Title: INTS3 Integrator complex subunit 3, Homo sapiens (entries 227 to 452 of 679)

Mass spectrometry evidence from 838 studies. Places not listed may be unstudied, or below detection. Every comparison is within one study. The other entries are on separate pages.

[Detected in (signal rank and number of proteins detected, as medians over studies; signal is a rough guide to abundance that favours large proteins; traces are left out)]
- HT-29 cells: #2700 of 8300 (4 studies, 2100 to 3600)
- OECM-1 cells: #2400 of 6700 (1 study)
- MelJuSo cells: #2100 of 5000 (2 studies, 1200 to 3000)
- iPSC-derived myoblasts: #2300 of 5700 (1 study)
- HL-60 cells: #2200 of 5500 (4 studies, 1600 to 3000)
- Huh7 cells (Homo sapiens with MERS coronavirus): #2500 of 6900 (1 study)
- CD8+ CAR-T cells: #2400 of 6400 (1 study)
- HMy2.C1R cells: #2600 of 7700 (1 study)
- MOLT-4 cells: #2200 of 5600 (2 studies, 2000 to 2500)
- peripheral blood leukocytes: #1900 of 4100 (1 study)
- GAMG cells: #2500 of 7000 (2 studies, 2300 to 2800)
- T-ALL cells: #2100 of 4800 (2 studies, 1300 to 2900)
- iPSC-derived neurons: #2500 of 6900 (5 studies, 2000 to 3900)
- astrocytes (Homo sapiens with Human immunodeficiency virus 1 with Severe acute respiratory syndrome coronavirus 2): #2300 of 5600 (1 study)
- HCT116 cells: #2400 of 6000 (25 studies, middle half 1900 to 3000)
- Huh7 cells: #2600 of 7300 (10 studies, middle half 2300 to 3100)
- pleura: #2300 of 5500 (1 study)
- Huh1 cells: #2300 of 5900 (2 studies, 1000 to 3700)
- DLD-1 cells: #2300 of 5600 (6 studies, 1700 to 3300)
- pericytes (Homo sapiens with Human immunodeficiency virus 1 with Severe acute respiratory syndrome coronavirus 2): #2500 of 6500 (1 study)
- Flp-In 293 cells: #2700 of 7700 (1 study)
- lung tumor: #2500 of 6600 (3 studies, 2100 to 4400)
- hTERT RPE-1 cells: #2700 of 7800 (2 studies, 2200 to 3200)
- SeAx cells: #1800 of 3500 (1 study)
- prostate tumor orthograft (Homo sapiens with Mus musculus): #1700 of 3100 (1 study)
- A549-hACE2 cells (Homo sapiens with Severe acute respiratory syndrome coronavirus 2): #2600 of 6700 (1 study)
- cultured adipocytes: #2400 of 6000 (1 study)
- astrocytes: #2300 of 5600 (1 study)
- MOLM-13 cells: #2400 of 5800 (3 studies, 1900 to 3200)
- tumor: #2500 of 6200 (1 study)
- PC-3 cells: #2300 of 5200 (9 studies, middle half 2000 to 2600)
- SW1990 cells: #2600 of 7000 (1 study)
- T47D cells: #2400 of 5700 (4 studies, 1800 to 2800)
- DKFZ-BT40 cells: #2400 of 5600 (1 study)
- neutrophils: #1700 of 2900 (3 studies, 1500 to 3200)
- SNU-C5 cells: #2800 of 8000 (1 study)
- A549-hACE2 cells: #2600 of 6700 (1 study)
- astrocytes (Homo sapiens with Severe acute respiratory syndrome coronavirus 2): #2400 of 5600 (1 study)
- induced neurons: #2800 of 7600 (3 studies, 2500 to 3200)
- LX-2 cells: #2700 of 7300 (2 studies, 1400 to 4000)
- mobilized peripheral blood CD34+ cells: #2900 of 8300 (1 study)
- prostate cancer cells: #2900 of 8400 (2 studies, 2900 to 3000)
- T2 cells: #2200 of 4700 (1 study)
- RT-112 cells: #1600 of 2600 (1 study)
- VM-Cub-1 cells: #1600 of 2400 (1 study)
- H4 cells: #2300 of 5100 (1 study)
- MIA PaCa-2 cells: #2500 of 6100 (7 studies, 1600 to 3500)
- pericytes (Homo sapiens with Severe acute respiratory syndrome coronavirus 2): #2600 of 6500 (1 study)
- THP-1 cells (Homo sapiens with Semliki Forest virus): #2300 of 4900 (1 study)
- HEK293 cells: #2700 of 6800 (36 studies, middle half 2100 to 3100)
- HSMM-C3 cells: #2100 of 4100 (1 study)
- DKFZ-BT66 cells: #2400 of 5700 (1 study)
- OVCAR-8 cells: #2600 of 6300 (2 studies, 1600 to 3500)
- RKO cells: #2600 of 6500 (6 studies, 1900 to 3400)
- MM.1S cells: #2500 of 5900 (7 studies, 1200 to 3200)
- Patu-T cells: #1700 of 2800 (1 study)
- leukemic stem/progenitor cells: #2900 of 7800 (1 study)
- pheochromocytoma cells: #2000 of 3600 (1 study)
- NIH:OVCAR-3 cells: #2300 of 4900 (1 study)
- Ramos cells: #2400 of 5500 (4 studies, 1800 to 2900)
- AMO-1 cells: #2400 of 5300 (1 study)
- pancreas: #2600 of 6300 (2 studies, 2400 to 2900)
- WM239A cells: #2800 of 7200 (1 study)
- neural stem cells: #3000 of 8400 (2 studies, 2500 to 3600)
- A549 cells (Homo sapiens with Influenza A virus): #3100 of 8600 (3 studies, 2200 to 3300)
- MDA-MB-231 cells: #2500 of 5700 (21 studies, middle half 2200 to 3200)
- RERF-LC-KJ cells: #1900 of 3300 (1 study)
- LNCaP AI cells: #2800 of 6700 (1 study)
- MFM223 and MDA-MB-231 cells: #2800 of 6900 (1 study)
- 143B cells: #2300 of 4500 (1 study)
- KM12L4a cells: #2500 of 5600 (1 study)
- SW1710 cells: #1700 of 2500 (1 study)
- MNT-1 cells: #2600 of 5800 (2 studies, 1600 to 3500)
- colorectal cancer organoids: #2700 of 6300 (2 studies, 2600 to 2800)
- blastocyst: #2600 of 5800 (1 study)
- HFFF-TERT fibroblasts (Homo sapiens with Human betaherpesvirus 5): #2800 of 7000 (2 studies, 1900 to 3800)
- 92-1 cells: #1800 of 2900 (1 study)
- SW1463 cells: #3200 of 8600 (1 study)
- BE(2)-C cells: #2500 of 5400 (2 studies, 2400 to 2600)
- Caco-2 cells: #2800 of 6800 (3 studies, 2400 to 3500)
- Calu-3 cells (Homo sapiens with Severe acute respiratory syndrome coronavirus 2): #2900 of 7400 (4 studies, 2600 to 4400)
- olfactory neuroepithelial cells: #1800 of 2900 (1 study)
- midbrain organoids: #2700 of 6300 (1 study)
- lung: #3200 of 8800 (3 studies, 2500 to 3300)
- BJ-5ta cells: #2700 of 6400 (1 study)
- CuFi-5 cells: #2100 of 3700 (1 study)
- H1975 cells: #1900 of 3000 (1 study)
- JHOC-5 cells: #2800 of 6900 (2 studies, 2200 to 3400)
- naive pluripotent stem cells: #2200 of 4300 (1 study)
- Burkitt lymphoma tumor: #2400 of 4900 (1 study)
- pancreatic stroma: #2500 of 5300 (1 study)
- hepatic stellate cells: #2800 of 6400 (1 study)
- vertebra bone marrow: #2600 of 5400 (1 study)
- A549-ACE2 cells (Homo sapiens with Severe acute respiratory syndrome coronavirus 2): #2600 of 5700 (3 studies, 2000 to 3100)
- OPM-2 cells: #3100 of 8100 (1 study)
- HFFF-TERT fibroblasts: #2900 of 6900 (2 studies, 2800 to 3000)
- iPSC-derived microglia: #2900 of 6700 (2 studies, 2700 to 3000)
- U-87 MG cells: #3100 of 7900 (2 studies, 2700 to 3500)
- pancreatic duct-like organoids: #2500 of 5200 (2 studies, 2300 to 2800)
- HFFF-TERT fibroblasts (Homo sapiens with Vaccinia virus): #2900 of 6900 (2 studies, 2900 to 3000)
- UPMD2 cells: #2000 of 3200 (1 study)
- skin tumor: #2800 of 6500 (1 study)
- H1299 cells: #3000 of 7300 (3 studies, 2600 to 3800)
- PNT1A cells: #2600 of 5300 (1 study)
- MO3.13 cells: #2000 of 3200 (1 study)
- T-REx-293 cells: #3000 of 7100 (2 studies, 2400 to 3600)
- SW480 cells: #3000 of 6900 (7 studies, 2300 to 3900)
- A549-ACE2 cells: #2700 of 5700 (3 studies, 2000 to 3400)
- KM12C cells: #2900 of 6800 (1 study)
- THP-1 macrophages: #2600 of 5200 (6 studies, 2000 to 3400)
- peripheral blood mononuclear cells: #2800 of 6100 (4 studies, 2500 to 3900)
- colon organoids: #3100 of 7500 (1 study)
- iPSC-derived astrocytes (Homo sapiens with JC polyomavirus): #3100 of 7600 (1 study)
- N/TERT keratinocytes: #2400 of 4700 (1 study)
- 1BR3-hTERT cells: #3100 of 7400 (1 study)
- iPSC-derived astrocytes: #2900 of 6800 (3 studies, 2400 to 4300)
- iPSC-derived podocytes: #2100 of 3400 (1 study)
- breast tumor: #2400 of 4600 (5 studies, 1800 to 3400)
- NCI-H1650 cells: #2100 of 3300 (1 study)
- dermal microvascular endothelial cells: #2900 of 6700 (2 studies, 1900 to 4000)
- placenta barrier model: #3000 of 7000 (1 study)
- pancreatic tumor: #3300 of 8200 (2 studies, 2900 to 3700)
- mesenchymal stem cells: #3000 of 6900 (2 studies, 2900 to 3100)
- iPSC-derived cardioids: #2400 of 4600 (1 study)
- A549 cells: #3000 of 6700 (22 studies, middle half 2500 to 3700)
- cerebral organoids: #3000 of 6800 (5 studies, 1900 to 4300)
- HepAD38 cells: #2400 of 4400 (1 study)
- keratinocytes: #2400 of 4200 (4 studies, 2200 to 3400)
- iPSC-derived endothelial cells: #3000 of 6700 (1 study)
- OMM2.3 cells: #2100 of 3300 (1 study)
- NBL-S cells: #2300 of 3900 (1 study)
- melanoma: #3200 of 7400 (2 studies, 3100 to 3200)
- exocrine pancreas: #2800 of 5800 (2 studies, 2400 to 3200)
- intestinal epithelial cell monolayers: #2700 of 5500 (1 study)
- pluripotent stem cells: #2800 of 5600 (1 study)
- RCC4 cells: #2900 of 6300 (1 study)
- MV4-11 cells: #3100 of 7000 (4 studies, 1900 to 3600)
- HD-MB03 cells: #2400 of 4300 (2 studies, 2200 to 2700)
- OKF6/TERT1 cells: #2400 of 4100 (1 study)
- myotubes: #2600 of 4800 (1 study)
- NCI-H292 cells: #2900 of 6000 (1 study)
- bone marrow plasma cells: #2900 of 5900 (1 study)
- induced regulatory T cells: #2200 of 3500 (1 study)
- pancreatic islets: #3100 of 6900 (1 study)
- AGS cells: #3000 of 6500 (2 studies, 2700 to 3400)
- iPSC-derived midbrain progenitor cells: #3100 of 6700 (1 study)
- K029A cells: #3100 of 6600 (1 study)
- mammary epithelial and breast cancer cell lines: #2500 of 4300 (1 study)
- KM12SM cells: #3100 of 6700 (1 study)
- blood neutrophils: #2500 of 4500 (3 studies, 2500 to 2700)
- NLF cells: #2300 of 3600 (1 study)
- Caco-2 cells (Homo sapiens with Severe acute respiratory syndrome coronavirus 2): #2700 of 5100 (4 studies, 2400 to 3400)
- HepG2 cells: #3100 of 6700 (17 studies, middle half 2900 to 3700)
- H460 cells: #3100 of 6500 (1 study)
- colon cancer cells: #3000 of 6100 (1 study)
- SK-N-BE(2)-C cells: #2600 of 4700 (1 study)
- LP-1 cells: #3400 of 8100 (1 study)
- Kasumi-1 cells: #2500 of 4500 (3 studies, 1800 to 2800)
- T cells: #2500 of 4400 (5 studies, 590 to 3600)
- SW620 cells: #3100 of 6800 (3 studies, 1900 to 3700)
- CD4+CCR6+ T cells: #2700 of 5000 (1 study)
- BT40 cells: #2600 of 4600 (1 study)
- iPSC-derived dopaminergic neurons: #3600 of 8800 (1 study)
- urothelial cells: #3300 of 7500 (1 study)
- umbilical vein endothelial cells: #2900 of 5900 (3 studies, 1800 to 3000)
- HK-2 cells: #2600 of 4600 (2 studies, 2000 to 3200)
- HCT-15 cells: #2800 of 5400 (1 study)
- HSC-6 cells: #2200 of 3200 (1 study)
- SQ20B cells: #2200 of 3200 (1 study)
- brain microvascular endothelial cells: #3100 of 6300 (2 studies, 3000 to 3100)
- dermal fibroblasts: #3000 of 5900 (3 studies, 2800 to 3700)
- hepatocytes: #2800 of 5200 (2 studies, 2700 to 2800)
- urothelial cells (Homo sapiens with BK polyomavirus): #3400 of 7500 (1 study)
- PeTa cells: #2400 of 3700 (1 study)
- activated CD4+ T cells: #2300 of 3400 (1 study)
- monocyte-derived mature dendritic cells (Homo sapiens with Human alphaherpesvirus 2): #2400 of 3900 (1 study)
- diffuse intrinsic pontine glioma cells: #2500 of 4100 (1 study)
- HMC3 cells: #3500 of 8100 (2 studies, 2100 to 4900)
- MRC-5 cells: #3000 of 5900 (1 study)
- pluripotent stem cell-derived neurons: #2500 of 4100 (1 study)
- enteroids: #3100 of 6300 (1 study)
- JSQ-3 cells: #2200 of 3300 (1 study)
- pelvis: #2900 of 5400 (1 study)
- MD55A3 cells: #3500 of 7700 (1 study)
- brain: #3000 of 5500 (2 studies, 1500 to 4400)
- SCC13 cells: #2600 of 4400 (1 study)
- hematopoietic stem cells: #2400 of 3500 (1 study)
- renal proximal tubular epithelial cells (Homo sapiens with BK polyomavirus): #3500 of 7500 (1 study)
- MRC-5 cells (Homo sapiens with Simian adenovirus Y25 with Severe acute respiratory syndrome coronavirus 2): #3100 of 5900 (1 study)
- Calu-3 cells: #3500 of 7400 (2 studies, 2400 to 4500)
- patient-derived glioblastoma cells: #2600 of 4100 (1 study)
- KBM-7 cells: #3500 of 7500 (1 study)
- skin fibroblasts: #2600 of 4100 (1 study)
- esophagus: #3100 of 5900 (2 studies, 2900 to 3400)
- endothelial cells: #2700 of 4300 (1 study)
- cancer-associated fibroblasts: #3300 of 6700 (2 studies, 3100 to 3500)
- heart left ventricle: #3400 of 6800 (2 studies, 1900 to 4900)
- IGROV1 cells: #2900 of 5200 (1 study)
- double-positive cells: #3100 of 5800 (1 study)
- skull bone marrow: #2700 of 4300 (1 study)
- limbal epithelial stem cells: #2600 of 4100 (1 study)
- renal proximal tubular epithelial cells: #3600 of 7500 (1 study)
- granulosa cells: #3000 of 5200 (2 studies, 2100 to 3900)
- EA.hy926 cells: #3700 of 7900 (2 studies, 3400 to 4000)
- HEL cells: #3100 of 5500 (1 study)
- HFF-1 cells: #3000 of 5400 (3 studies, 2600 to 4400)
- HFF-1 cells (Homo sapiens with Human betaherpesvirus 5): #3000 of 5100 (1 study)
- colon mucosa: #2900 of 4900 (1 study)
- HUVEC: #3600 of 7500 (4 studies, 3300 to 4000)
- LS174T cells: #3200 of 6000 (1 study)
- foreskin fibroblasts: #3600 of 7200 (1 study)
- neurons: #3200 of 5800 (1 study)
- iPSC-derived retinal pigment epithelium: #3700 of 7600 (1 study)
- Hs 578T cells: #3200 of 5600 (2 studies, 3000 to 3300)
- cardiac organoids: #3100 of 5200 (2 studies, 2500 to 3600)
- monocyte-derived macrophages: #3200 of 5700 (3 studies, 3000 to 3900)
- pelvis bone marrow: #3100 of 5500 (1 study)
- pancreatic neuroendocrine neoplasm: #3500 of 7000 (1 study)
- HEK293 Flp-In cells: #3900 of 8400 (1 study)
- KGN cells: #2800 of 4200 (2 studies, 2200 to 3400)
- kidney: #3400 of 6400 (1 study)
- pancreatic cancer cells: #3400 of 6300 (3 studies, 1700 to 3800)
- OVSAHO cells: #3000 of 5000 (1 study)
- intermediate monocytes: #2700 of 4100 (1 study)
- synovial membrane: #3600 of 7000 (1 study)
- iPSC-derived macrophages: #4100 of 9100 (1 study)